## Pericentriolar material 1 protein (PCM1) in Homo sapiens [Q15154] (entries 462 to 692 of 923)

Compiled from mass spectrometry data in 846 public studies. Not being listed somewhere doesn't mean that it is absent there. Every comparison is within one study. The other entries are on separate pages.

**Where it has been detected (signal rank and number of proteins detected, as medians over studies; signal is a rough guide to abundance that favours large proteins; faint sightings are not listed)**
- pancreatic islets	no. 3200 of 5200 (2 studies, 2100 to 4400)
- AML blasts	no. 3400 of 5800 (2 studies, 3300 to 3500)
- iPSC-derived cortical neurons	no. 3300 of 5500 (2 studies, 3000 to 3600)
- right atrium	no. 3300 of 5200 (2 studies)
- LX-2 cells	no. 3900 of 7300 (2 studies, 3000 to 4800)
- CaOV3 cells	no. 3200 of 5000 (1 study)
- proximal tubular epithelial cells	no. 3600 of 6400 (1 study)
- pancreas	no. 3700 of 6400 (2 studies, 3600 to 3700)
- BT40 cells	no. 3100 of 4600 (1 study)
- myocardium	no. 3600 of 6000 (1 study)
- SK-N-BE(2)-C cells	no. 3200 of 4700 (1 study)
- umbilical vein endothelial cells	no. 3600 of 5900 (3 studies, 3300 to 3900)
- N/TERT keratinocytes	no. 3200 of 4700 (1 study)
- KM12C cells	no. 3800 of 6800 (1 study)
- liver endothelial cells	no. 4300 of 8400 (1 study)
- IGROV1 cells	no. 3400 of 5200 (1 study)
- colorectal tumor	no. 4000 of 7000 (2 studies, 2600 to 5400)
- LNCaP cells	no. 3800 of 6400 (4 studies, 2700 to 5200)
- CD8+ CAR-T cells	no. 3800 of 6400 (1 study)
- OVSAHO cells	no. 3400 of 5000 (1 study)
- colorectal cancer organoids	no. 3800 of 6200 (1 study)
- leukemic stem/progenitor cells	no. 4300 of 7800 (1 study)
- NIH:OVCAR-3 cells	no. 3400 of 4900 (1 study)
- HUVEC-CS cells	no. 3700 of 5900 (1 study)
- cardiac endothelial cells	no. 4500 of 8400 (1 study)
- BLM cells	no. 4400 of 7700 (1 study)
- brain	no. 4000 of 6300 (1 study)
- AC16 cells	no. 4000 of 6500 (2 studies, 3800 to 4300)
- PANC-1 cells	no. 4300 of 7200 (2 studies, 3800 to 4700)
- differentiated neural progenitor cells	no. 3900 of 5900 (1 study)
- microglia	no. 4300 of 7200 (1 study)
- endothelial colony forming cells	no. 4600 of 8300 (1 study)
- hepatic stellate cells	no. 4100 of 6400 (1 study)
- cerebral cortex	no. 3900 of 5600 (1 study)
- bone marrow mesenchymal stromal cells	no. 4000 of 5800 (1 study)
- blood outgrowth endothelial cells	no. 4700 of 8300 (1 study)
- organotypic epidermis	no. 4200 of 6700 (1 study)
- NCI-H660 cells	no. 5100 of 9500 (1 study)
- LPS141 cells	no. 4300 of 6600 (1 study)
- RCC4 cells	no. 4200 of 6300 (1 study)
- mobilized peripheral blood CD34+ cells	no. 4800 of 8300 (1 study)
- exocrine pancreas	no. 4400 of 6700 (1 study)
- NCI-H292 cells	no. 4100 of 6000 (1 study)
- NCI-H2030 cells	no. 4300 of 6200 (1 study)
- SaOS-2 cells	no. 4500 of 7000 (1 study)
- medulloblastoma tumor	no. 5000 of 8300 (1 study)
- jejunal enteroids	no. 4600 of 6700 (1 study)
- articular chondrocytes	no. 4800 of 7200 (1 study)
- SW1463 cells	no. 5300 of 8600 (1 study)
- liver metastasis	no. 4900 of 7000 (1 study)

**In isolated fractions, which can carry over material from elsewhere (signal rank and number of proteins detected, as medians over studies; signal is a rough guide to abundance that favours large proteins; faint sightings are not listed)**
- U2OS cells, SDS-insoluble fraction	no. 8 of 1000 (1 study)
- HEK293T cells, SDS-insoluble fraction	no. 13 of 280 (1 study)
- K562 cells, lysosomal insoluble fraction	no. 86 of 3600 (1 study)
- KE-37 cells, centrosomes	no. 93 of 3000 (1 study)
- KU812 cells, RNA-binding proteome	no. 100 of 1400 (1 study)
- Huh7 cells, cytoplasm	no. 240 of 5700 (1 study)
- HEK293 cells, polysome fractions 11-20	no. 160 of 2300 (1 study)
- fibroblasts, organelles	no. 300 of 6700 (1 study)
- HEK293T cells, extracellular vesicles	no. 230 of 3400 (2 studies, 150 to 300)
- fibroblasts, organelles (Homo sapiens with Murine respirovirus)	no. 330 of 6700 (1 study)
- retinal pigment epithelium, mitochondria-enriched fraction	no. 300 of 4100 (1 study)
- HEK293T cells, microsomes	no. 410 of 6400 (1 study)
- RPE1 cells, chromatin	no. 370 of 4600 (1 study)
- HEK293 cells, polysome fractions 9-10	no. 340 of 2900 (1 study)
- K562 cells, NP-40-soluble fraction	no. 540 of 5400 (1 study)
- PC-3 cells, membranes	no. 520 of 4600 (1 study)
- fibroblasts, cytosol (Homo sapiens with Murine respirovirus)	no. 600 of 5900 (1 study)
- fibroblasts, cytosol	no. 600 of 6100 (1 study)
- HEK293T cells, REEP5-positive ER membrane vesicles	no. 530 of 3700 (1 study)
- RPE1 cells, DNA-protein cross-links	no. 410 of 2200 (1 study)
- HEK293T cells, lysosomes	no. 490 of 2700 (1 study)
- K562 cells, lysosomes	no. 630 of 3700 (1 study)
- HEK293 cells, chromatin	no. 760 of 4500 (1 study)
- H1299 cells, nuclear inclusions	no. 740 of 3300 (1 study)
- HEK293 cells, Sarkosyl-soluble fraction	no. 790 of 3300 (1 study)
- U2OS cells, microtubule-enriched residue	no. 760 of 2800 (1 study)
- rhabdomyosarcoma cells, membranes	no. 1000 of 4500 (1 study)
- Huh7 cells, nucleus	no. 1000 of 4200 (1 study)
- HEK293 cells, mitochondria	no. 1100 of 5200 (4 studies, 540 to 1800)
- fibroblasts, nucleus	no. 1500 of 6600 (1 study)
- fibroblasts, nucleus (Homo sapiens with Murine respirovirus)	no. 1600 of 6600 (1 study)
- naive pluripotent stem cells, chromatin	no. 1500 of 5600 (1 study)
- angular gyrus, sarkosyl-insoluble fraction	no. 1900 of 7500 (1 study)
- A549 cells, late endosomes (Homo sapiens with Influenza A virus)	no. 2000 of 7200 (1 study)

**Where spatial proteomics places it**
- centrosome	HEK293 cells
- Golgi apparatus, including endosome and lysosome (UniProt gives cytoplasm and cytoskeleton)	NCI-H322 cells, U251 cells
- nucleus (UniProt gives cytoplasm and cytoskeleton)	THP-1 cells

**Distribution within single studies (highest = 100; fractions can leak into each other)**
- BT-549 cells 100, HCC1187 cells 82, HCC1937 cells 46, MCF7 cells 44, down to HCC70 cells 27
- BT-549 cells 100, HCC1937 cells 54, MDA-MB-231 cells 44, MDA-MB-468 cells 37, down to HCC1599 cells 23
- embryoid bodies 100, induced pluripotent stem cells 87, foreskin fibroblasts 53
- RKO cells 100, induced pluripotent stem cells 85, HT-29 cells 32
- SIG-M5 cells 100, OCI-AML3 cells 84, UT-7 cells 82, RS4;11 cells 81, down to SKM-1 cells 3
- SH-4 cells 100, SK-MEL-1 cells 77, SK-MEL-3 cells 75, RPMI-7951 cells 37, down to G-361 cells 10
- MOLT-3 cells 100, P30-OHKUBO cells 85, MOLT-4 cells 80, CCRF-SB cells 66, down to COG-LL-394h cells 9
- COR-L24 cells 100, KYSE-270 cells 28, SU.86.86 cells 16, TT cells 16
- Jurkat cells 100, SK-N-AS cells 58, HEK293T cells 32, CAL-33 cells 23
- HCT116 cells 100, RPE1 cells 82, HEK293T cells 78, U2OS cells 46
- PLC/PRF/5 cells 100, HLE cells 69, Huh7 cells 66, HepG2 cells 51, down to SNU-182 cells 16
- Jurkat cells 100, SK-MEL-2 cells 77, K562 cells 68, A431 cells 48, down to MCF7 cells 20
- AsPC-1 cells 100, SW1990 cells 32, MIA PaCa-2 cells 31, HPAC cells 16, down to Panc 10.05 cells 6
- PLC/PRF/5 cells 100, HLE cells 69, Huh7 cells 66, HepG2 cells 50, down to SNU-182 cells 16
- A2780 cells 100, JHOC-5 cells 41, CaOV3 cells 31, IGROV1 cells 26, down to ES-2 cells 17
- MOLM-16 cells 100, K562 cells 76, NOMO-1 cells 44
- fractions of HEK293T cells: microsomes 100, REEP5-positive ER membrane vesicles 69, whole 29
- fractions of HEK293T cells: microsomes 100, SEC61b-positive ER membrane vesicles 33, whole 19

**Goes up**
- long-term zinc treatment vs untreated [human 22Rv1 prostate cancer cells]: 3.4x (n=3)
- 22Rv1 prostate cancer cells vs benign RWPE-1 cells, both in MEM [human 22Rv1 prostate cancer cells vs human RWPE-1 benign prostate epithelial cells]: 2x (n=3)
- thalidomide-degrader-resistant vs parental [human A1847 ovarian cancer cells]: 1.6x (n=4)
- EBV infection (2 days) vs uninfected [primary B cells isolated from human peripheral blood and cultured]: 1.3x (n=3)
- EBV infection (4 days) vs uninfected [primary B cells isolated from human peripheral blood and cultured]: 1.9x (n=3)
- EBV infection (7 days) vs uninfected [primary B cells isolated from human peripheral blood and cultured]: 1.7x (n=3)
- EBV infection (14 days) vs uninfected [primary B cells isolated from human peripheral blood and cultured]: 1.6x (n=3)
- EBV infection (28 days) vs uninfected [primary B cells isolated from human peripheral blood and cultured]: 1.7x (n=3)
- BT-549 triple-negative breast cancer cells vs non-tumorigenic MCF-10A cells [human BT-549 breast cancer cells vs human MCF-10A breast epithelial cells]: 9.2x (n=9)
- 30 days of differentiation vs undifferentiated stem cells [human neocortex-derived neuroepithelial stem cell cultures]: 2.6x (n=3)
- POMGNT1 knockout vs wild type [human HEK293T cells]: 1.9x (n=5)
- chronic heat stress 39 °C for 1 day vs 37 °C, wild type [human HEK293T cells]: 1.6x (n=3)
- HCMV infection (48 h) vs mock, in wild-type cells [human HFF-1 foreskin fibroblasts]: 2x (n=4)
- HCMV infection (72 h) vs mock, in wild-type cells [human HFF-1 foreskin fibroblasts]: 2.3x (n=4)
- HCMV infection (48 h) vs mock, in ZAP knockout cells [human HFF-1 foreskin fibroblasts]: 2.3x (n=4)
- HCMV infection (72 h) vs mock, in ZAP knockout cells [human HFF-1 foreskin fibroblasts]: 2x (n=4)
- ATG12 knockout vs wild type [day-12 induced neurons derived from human H9 embryonic stem cells]: 1.9x (n=4)
- ATG12 knockout vs wild type [human H9 embryonic stem cell-derived induced neurons at day 20 of differentiation]: 2.5x (n=4)
- iPSC 201B7 vs parental dermal fibroblasts [human induced pluripotent stem cells 201B7 vs human dermal fibroblasts HDF1388 in culture]: quantified only in iPSC (n=3)
- IL-4 (48 h) vs untreated [macrophages differentiated from human induced pluripotent stem cells]: 2.2x (n=3)
- ATP6V1E1 knockdown vs non-targeting control [lysosomes isolated by Lyso-IP from human K562 CRISPRi cells (total lysosomal extract)]: 1.9x (n=3)
- hepatocellular carcinoma tumor vs adjacent non-tumor tissue [liver tissue from patients with hepatocellular carcinoma]: 2.5x (n=124)
- hepatocellular carcinoma tumor vs adjacent non-tumorous liver [immune cell-depleted cell pellets (tumor, hepatocyte and stromal cells) from liver tissue of patients with hepatocellular carcinoma]: 2.4x (n=29)
- M1 macrophages vs monocytes [monocyte-derived myeloid cells from healthy human blood donors vs monocytes from healthy human blood donors]: 5x (n=3)
- M2 macrophages vs monocytes [monocyte-derived myeloid cells from healthy human blood donors vs monocytes from healthy human blood donors]: 10x (n=3)
- NEDD4 siRNA knockdown vs control siRNA [human MDA-MB-231 breast cancer cells]: 1.7x (n=3)
- MDA-MB-231 triple-negative breast cancer cells vs non-tumorigenic MCF-10A cells [human MDA-MB-231 breast cancer cells vs human MCF-10A breast epithelial cells]: 2.7x (n=9)
- radioresistant vs parental (radiosensitive) [human MDA-MB-231 triple-negative breast cancer cells]: 2.5x (n=3)
- PC3 prostate cancer cells vs benign RWPE-1 cells, both in MEM [human PC3 prostate cancer cells vs human RWPE-1 benign prostate epithelial cells]: 1.8x (n=3)
- VZV infection (22 h) vs uninfected [human SK-N-BE2 neuroblastoma cells]: 1.6x (n=4)
- VZV infection (30 h) vs uninfected [human SK-N-BE2 neuroblastoma cells]: 1.7x (n=4)
- prostratin vs untreated [human U1 promonocytic cells latently infected with HIV-1]: 1.5x (n=3)

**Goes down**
- PeS-9 (4 µM, 48 h) vs DMSO vehicle [human 22Rv1 prostate cancer cells]: 2.7x (n=3)
- tubercidin vs DMSO, SARS-CoV infected [human A549-ACE2 cells]: 1.8x (n=4)
- tubercidin vs DMSO, SARS-CoV-2 infected [human A549-ACE2 cells]: 1.8x (n=4)
- osteogenic induction for 14 days vs growth medium (day 0), mock control cells [human ASC/TERT1 adipose-derived mesenchymal stem cells carrying an empty vector]: 1.6x (n=3)
- osteogenic induction for 14 days vs growth medium (day 0), control shRNA cells [human ASC/TERT1 adipose-derived mesenchymal stem cells carrying a control shRNA vector]: 1.6x (n=3)
- prototypic OROV BeAn infection vs mock [brain organoids derived from human induced pluripotent stem cells]: 2.1x (n=3)
- novel reassortant OROV infection vs mock [brain organoids derived from human induced pluripotent stem cells]: 2x (n=3)
- SARS-CoV-2 infection (24 h) vs mock [human Calu-3 cells]: 1.3x (n=3)
- tazemetostat vs DMSO, wild-type HIV-1 infection [human CD4+ T cells infected in vitro with wild-type HIV-1]: 1.7x (n=6)
- day 70 vs day 0 of differentiation [human cerebral organoids derived from stem cells]: 1.5x (n=4)
- day 120 vs day 0 of differentiation [human cerebral organoids derived from stem cells]: 1.7x (n=4)
- cortical organoids (IDMA medium) vs undifferentiated iPSCs [10-week cortical organoids differentiated from human induced pluripotent stem cells vs human induced pluripotent stem cells (UCLiOO017-A-1 line)]: 8x (n=3)
- cortical organoids (BrainPhys medium) vs undifferentiated iPSCs [10-week cortical organoids differentiated from human induced pluripotent stem cells vs human induced pluripotent stem cells (UCLiOO017-A-1 line)]: 28x (n=3)
- covalent PIN1 inhibitor CL41 vs DMSO [cultured human cells]: 1.6x (n=2)
- covalent PIN1 inhibitor CL71 vs DMSO [cultured human cells]: 1.3x (n=2)
- embryoid body differentiation vs undifferentiated stem cells [embryoid bodies differentiated from human HS980 embryonic stem cells vs human HS980 embryonic stem cells]: 1.7x (n=3)
- neoplastic parenchyma vs histologically healthy acinar parenchyma [microdissected parenchymal regions of pancreas from pancreatic ductal adenocarcinoma patients]: 2.4x (n=9)
- invasive carcinoma vs FOXJ1-negative epithelium [laser-microdissected epithelial cells from human fallopian tube lesions and high-grade serous carcinoma]: 2x (n=6)
- HSV-1 RF (3 h) vs mock [nuclear fraction of primary human foreskin fibroblasts]: 1.5x (n=3)
- 5 µM FRB56 vs untreated [patient-derived GNS166 glioma stem cells cultured as adherent neural stem cell cultures]: 1.6x (n=4)
- gefitinib-resistant HCC827/GR vs parental HCC827 [human HCC827 lung adenocarcinoma cells]: 2x (n=3)
- BRG1 knockout after 8 months vs early time point [human HCT116 colorectal cancer cells]: 1.5x (n=2)
- BI03058451 (1 µM, 24 h) vs DMSO [human HEK293 cells]: 1.4x (n=3)
- CC-885 (1 µM, 24 h) vs DMSO [human HEK293 cells]: 1.3x (n=3)
- cysteine-free medium vs complete medium (24 h) [human HEK293T cells]: 1.7x (n=4)
- MARCHF6 knockout vs non-targeting control [human HEK293T cells]: 1.3x (n=3)
- MVA infection with cytosine arabinoside (18 h) vs mock-infected [human HFFF-TERT telomerase-immortalised foreskin fibroblasts]: 1.3x (n=2)
- sodium butyrate (0.5 mM, 5 days) vs undifferentiated [human HL-60 clone 15 cells]: 2.1x (n=4)
- sodium butyrate plus IL-5 (5 days) vs undifferentiated [human HL-60 clone 15 cells]: 1.9x (n=4)
- narciclasine (24 h) vs DMSO [human HMC3 microglial cells]: 4.7x (n=3)
- PSTK knockout vs wild type, both treated with BSO [human HT-1080 cells]: 1.7x (n=5)
- PHD2 and GSTP1 double knockout vs control [human HT29 colorectal cancer cells]: 1.6x (n=3)
- ionizing radiation-induced senescence vs proliferating cells [human hTERT RPE-1 retinal pigment epithelial cells]: 2.1x (n=4)
- poliovirus (4 h) vs mock [polysomes isolated from human Huh7 cells]: 14x (n=3)
- Inflachromene (5 days) vs untreated [proliferative early-passage human IMR90 lung fibroblasts]: 1.9x (n=3)
- serum starvation (0.01% FBS, 1 day) vs complete medium [proliferative early-passage human IMR90 lung fibroblasts]: 1.6x (n=3)
- induced hepatocytes vs iPSCs, both control [induced hepatocytes differentiated from human iPSCs in culture vs human induced pluripotent stem cells]: 2.1x (n=5)
- Ngn2-induced neurons (18 days) vs hiPSCs [human hiPSC-derived Ngn2-induced neurons vs human hiPSCs]: 3.1x (n=2)
- day 1 vs day 0 of neuronal differentiation [H9 human embryonic stem cells differentiating into induced neurons by NGN2 induction]: 1.7x (n=2)
- day 2 vs day 0 of neuronal differentiation [H9 human embryonic stem cells differentiating into induced neurons by NGN2 induction]: 1.8x (n=2)
- day 12 vs day 0 of neuronal differentiation [H9 human embryonic stem cells differentiating into induced neurons by NGN2 induction]: 1.7x (n=2)
- 9 days of differentiation vs undifferentiated iPSCs [human iPSC-derived NGN2-induced glial-free excitatory neurons (igNeurons) differentiated from iPSCs]: 7.9x (n=3)
- day 40 neurons vs undifferentiated iPSCs [human iPSC-derived NGN2-induced glial-free excitatory neurons (igNeurons) differentiated from iPSCs]: 13x (n=3)
- day 7 of neuronal induction vs undifferentiated iPSCs [human iPSC-derived cells carrying doxycycline-inducible NGN2, cultured feeder-free]: 5.8x (n=3)
- day 14 of neuronal induction vs undifferentiated iPSCs [human iPSC-derived cells carrying doxycycline-inducible NGN2, cultured feeder-free]: 5x (n=3)
- day 60 vs day 5 of maturation, cTnC D65A mutant [human iPSC-derived cardiomyocytes]: 5.4x (n=3)
- iPSC-derived endothelial cells (day 21) vs undifferentiated iPSCs [human iPSC-derived endothelial cells vs human induced pluripotent stem cells]: 1.9x (n=3)
- day 17 of differentiation vs day 0 [human induced pluripotent stem cells differentiated into keratinocytes in culture]: 2.2x (n=5)
- IFNγ plus LPS (48 h) vs untreated [macrophages differentiated from human induced pluripotent stem cells]: 3.7x (n=3)
- IFNγ plus LPS vs IL-4 (48 h) [macrophages differentiated from human induced pluripotent stem cells]: 8.6x (n=3)
- day 3 of neuronal differentiation vs undifferentiated iPSCs [human KOLF2.1J iPSCs differentiated into neurons in culture]: 1.9x (n=5)
- day 7 of neuronal differentiation vs undifferentiated iPSCs [human KOLF2.1J iPSCs differentiated into neurons in culture]: 5.3x (n=5)
- day 10 of neuronal differentiation vs undifferentiated iPSCs [human KOLF2.1J iPSCs differentiated into neurons in culture]: 5.3x (n=5)
- day 14 of neuronal differentiation vs undifferentiated iPSCs [human KOLF2.1J iPSCs differentiated into neurons in culture]: 7.1x (n=5); this study has 2 more such comparisons
- day 1 vs day 0 of doxycycline-induced NGN3 differentiation [human NGN3-inducible iPSC-derived neurons (NGN3m line) differentiated in culture]: 1.7x (n=3)
- day 3 vs day 0 of doxycycline-induced NGN3 differentiation [human NGN3-inducible iPSC-derived neurons (NGN3m line) differentiated in culture]: 1.9x (n=3)
- day 5 vs day 0 of doxycycline-induced NGN3 differentiation [human NGN3-inducible iPSC-derived neurons (NGN3m line) differentiated in culture]: 2.8x (n=3)
- H1N1 (MOI 5, 48 h) vs mock infection [human iPSC-derived (KOLF2.1J) neurons differentiated for 21 days]: 1.6x (n=3)
- day 4 of differentiation vs day 0 iPSCs [human Ff-I01 iPSCs differentiated into hepatocyte-like cells in 2D culture]: 2.9x (n=2)
- day 7 of differentiation vs day 0 iPSCs [human Ff-I01 iPSCs differentiated into hepatocyte-like cells in 2D culture]: 2.8x (n=3)
- day 9 of differentiation vs day 0 iPSCs [human Ff-I01 iPSCs differentiated into hepatocyte-like cells in 2D culture]: 2.6x (n=3)
- day 11 of differentiation vs day 0 iPSCs [human Ff-I01 iPSCs differentiated into hepatocyte-like cells in 2D culture]: 3.9x (n=3); this study has 3 more such comparisons
- basal-out suspension culture vs Matrigel culture, both in differentiation medium for 6 days [human jejunal enteroids derived from adult stem cells]: 2x (n=4)
- apical-out suspension culture vs Matrigel culture, both in differentiation medium for 6 days [human jejunal enteroids derived from adult stem cells]: 2.1x (n=4)
- chronic BRAF-inhibitor resistant vs parental, both DMSO-treated [human K029A melanoma cells]: 1.7x (n=3)
- PMA vs untreated, in SNORD127-inactivated cells [human K562 cells with SNORD127 gene inactivated]: 1.6x (n=3)
- day 15 of differentiation vs day 0, wild type [human LUHMES cells differentiated towards neurons in culture]: 1.8x (n=3)
- palbociclib (7 days) vs DMSO, in serum-containing medium [human MDA-MB-231 breast cancer cells]: 1.7x (n=2)
- palbociclib (7 days) vs DMSO, serum-free medium for the last 24 h [human MDA-MB-231 breast cancer cells]: 1.7x (n=3)
- FT709 (10 µM, 24 h) vs DMSO [human MDA-MB-231 breast cancer cells]: 2x (n=4)
- FT709 (10 µM, 24 h) vs DMSO [human MiaPaCa-2 pancreatic cancer cells]: 1.8x (n=6)
- 100 nM crenolanib vs DMSO control [human MOLM-14 acute myeloid leukemia cells]: 1.3x (n=3)
- crenolanib plus HPI-1 combination vs DMSO control [human MOLM-14 acute myeloid leukemia cells]: 1.3x (n=3)
- 100 nM crenolanib vs DMSO control [extracellular vesicles secreted by human MOLM-14 acute myeloid leukemia cells]: 2.4x (n=3)
- 10 nM crenolanib plus 50 nM HPI-1 vs DMSO control [extracellular vesicles secreted by human MOLM-14 acute myeloid leukemia cells]: 1.9x (n=3)
- CAF-induced MDSC vs immature dendritic cells [monocyte-derived myeloid cells from healthy human blood donors]: 1.9x (n=3)
- ALKAL2 with lorlatinib vs ALKAL2 alone, 24 h [human NB1 neuroblastoma cells]: 1.5x (n=2)
- 5 uM brequinar (24 h) vs DMSO [human PaTu-8988T pancreatic cancer cells]: 1.4x (n=3)
- ZNF217 knockout vs wild type [human RC-K8 lymphoma cell clones]: 1.6x (n=4)
- day 3 vs day 0 of neuronal induction, 2D culture [human ReNcell neural stem cells differentiated into neurons]: 1.6x (n=2)
- day 8 vs day 0 of neuronal induction, 2D culture [human ReNcell neural stem cells differentiated into neurons]: 1.7x (n=2)
- day 18 vs day 0 of neuronal induction, 2D culture [human ReNcell neural stem cells differentiated into neurons]: 1.9x (n=2)
- palbociclib alone (enlarged) vs palbociclib plus Torin1 for 6 days [human RPE1 cells arrested in G1 with palbociclib]: 1.4x (n=3)
- enlarged cells vs contact-inhibited cells, both in palbociclib for 6 days [human RPE1 cells arrested in G1 with palbociclib]: 1.3x (n=3)
- 6 h recovery vs no recovery after 1.75 mM formaldehyde, wild type [DNA-cross-linked proteins purified (PxP) from human RPE1 cells]: 3.6x (n=3)
- differentiated vs undifferentiated, wild type [human SH-SY5Y neuroblastoma cells]: 1.5x (n=3)
- FT671 vs DMSO, undifferentiated [human SH-SY5Y neuroblastoma cells]: 1.6x (n=3)
- retinoic acid in 10% FBS for 6 days vs undifferentiated [human SH-SY5Y neuroblastoma cells]: 1.8x (n=3)
- retinoic acid then retinoic acid plus TPA in 10% FBS for 6 days vs undifferentiated [human SH-SY5Y neuroblastoma cells]: 2.6x (n=3)
- retinoic acid in 3% FBS for 6 days vs undifferentiated [human SH-SY5Y neuroblastoma cells]: 1.6x (n=3)
- retinoic acid then retinoic acid plus TPA in 3% FBS for 6 days vs undifferentiated [human SH-SY5Y neuroblastoma cells]: 2x (n=3)
- differentiation for 10 days vs undifferentiated, wild type [human SH-SY5Y neuroblastoma cells]: 2x (n=3)
- PIK3R2 siRNA vs nonspecific siRNA [human SKOV3 ovarian cancer cells]: 1.7x (n=3)
- FB23-2 (8 µM, 24 h) vs DMSO [patient-derived SU-DIPGXIII diffuse midline glioma cells]: 1.8x (n=3)